**PF3D7_1313900 (Ankyrin-repeat protein, putative), Plasmodium falciparum [C0H5B4]**

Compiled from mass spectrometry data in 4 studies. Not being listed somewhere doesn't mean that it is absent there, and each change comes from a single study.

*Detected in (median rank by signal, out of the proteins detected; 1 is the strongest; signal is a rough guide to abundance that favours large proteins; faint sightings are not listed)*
* gametocytes  no. 600 of 4300 (1 study)
* asexual blood stage (Plasmodium falciparum with Homo sapiens)  no. 1300 of 5900 (1 study)
* cultured cells (Plasmodium falciparum with Homo sapiens)  no. 1000 of 2600 (1 study)
* cultured cells  no. 1700 of 3800 (2 studies, 860 to 2600)

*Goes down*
* Plasmodium falciparum IGP2 gametocytes in cultured human red blood cells | DPL deletion vs wild type, day 9 | 2.1-fold (n=4)
* Plasmodium falciparum IGP2 gametocytes in cultured human red blood cells | DPL deletion vs wild type, day 12 | 1.6-fold (n=4)